Cyp2d3, Cytochrome P450 2D3, Rattus norvegicus

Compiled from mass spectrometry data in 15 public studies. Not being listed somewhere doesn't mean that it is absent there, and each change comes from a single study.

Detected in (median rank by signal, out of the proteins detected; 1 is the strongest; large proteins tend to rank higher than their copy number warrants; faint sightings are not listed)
• liver | #510 of 3300 (13 studies, middle half 380 to 640)
• primary hepatocytes | #890 of 2200 (1 study)

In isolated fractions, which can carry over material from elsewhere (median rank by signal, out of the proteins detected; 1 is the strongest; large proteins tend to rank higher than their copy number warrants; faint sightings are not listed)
• liver, microsomes | #74 of 5400 (1 study)

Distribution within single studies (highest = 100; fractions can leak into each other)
• liver 100

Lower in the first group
• pregnancy (day 18 of gestation) vs non-pregnant [liver of adult female Wistar rats]: 1.9-fold (n=7)

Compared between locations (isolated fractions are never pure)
• brain vs liver [Rattus norvegicus]: quantified only in liver (n=3)
• kidney vs liver [Rattus norvegicus]: quantified only in liver (n=3)
• liver vs brain [Rattus norvegicus]: quantified only in liver (n=8, technical repeats)
• testis vs liver [Rattus norvegicus]: quantified only in liver (n=3)